**IGLL1, Ig lambda chain C region, Gallus gallus**

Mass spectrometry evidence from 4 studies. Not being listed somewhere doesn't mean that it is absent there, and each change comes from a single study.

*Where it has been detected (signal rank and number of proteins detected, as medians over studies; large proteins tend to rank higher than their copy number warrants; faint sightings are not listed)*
- breast muscle — rank 41 of 400 (1 study)
- liver — rank 690 of 5300 (1 study)
- DT40 cells — rank 1300 of 6100 (1 study)
- brain — rank 3000 of 6300 (1 study)